Title: 3-Methyluridine

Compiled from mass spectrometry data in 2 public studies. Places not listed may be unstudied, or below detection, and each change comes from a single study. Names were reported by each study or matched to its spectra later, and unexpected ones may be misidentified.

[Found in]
* cultured cells (Thermococcus kodakarensis): 1 study
* cultured cells (Thermococcus sp. AM4): 1 study

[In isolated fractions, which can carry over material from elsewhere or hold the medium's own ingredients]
* cultured cells, mRNA-enriched RNA (Thermococcus sp. AM4): 1 study

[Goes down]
* cultured human tumor cells | ginsenosides (0.25 mg/mL, 12 h) vs untreated | 9.7× (n=6)